Schizosaccharomyces pombe inh1 (Putative ATPase inhibitor, mitochondrial)

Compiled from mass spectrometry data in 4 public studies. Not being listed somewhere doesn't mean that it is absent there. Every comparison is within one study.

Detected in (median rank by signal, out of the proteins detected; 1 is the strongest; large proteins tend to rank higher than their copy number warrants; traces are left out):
cultured cells: rank 980 of 2400 (2 studies, 620 to 1300)

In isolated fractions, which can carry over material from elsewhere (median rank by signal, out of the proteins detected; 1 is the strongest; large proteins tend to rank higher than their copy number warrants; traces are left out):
cultured cells, culture medium: rank 740 of 2800 (1 study)

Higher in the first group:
Schizosaccharomyces pombe whole-cell lysates; phosphate-free medium for 8 h vs before starvation: 2.8-fold
Schizosaccharomyces pombe whole-cell lysates; phosphate-free medium for 12 h vs before starvation: 3.7-fold
Schizosaccharomyces pombe whole-cell lysates; phosphate-free medium for 24 h vs before starvation: 5.5-fold
culture medium of Schizosaccharomyces pombe cells grown in defined synthetic medium for 12 h; phosphate starvation for 12 h vs phosphate-replete medium: 1.8-fold (n=3)